## MLF1 – Myeloid leukemia factor 1, Bos taurus [Q32KY3]

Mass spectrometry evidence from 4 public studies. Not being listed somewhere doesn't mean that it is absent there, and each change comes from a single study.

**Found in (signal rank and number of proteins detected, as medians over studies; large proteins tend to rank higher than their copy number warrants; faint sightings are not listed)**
* sperm  no. 360 of 1700 (3 studies, 160 to 450)

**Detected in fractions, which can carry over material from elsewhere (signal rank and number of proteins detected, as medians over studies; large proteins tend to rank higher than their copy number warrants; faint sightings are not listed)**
* oviduct, decellularized extracellular matrix  no. 230 of 2500 (1 study)

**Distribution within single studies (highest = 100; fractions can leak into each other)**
* oviduct decellularized extracellular matrix 100, endometrium decellularized extracellular matrix 10

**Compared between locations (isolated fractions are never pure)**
* endometrium vs oviduct — Bos taurus decellularized extracellular matrix — 8.2-fold lower (n=10)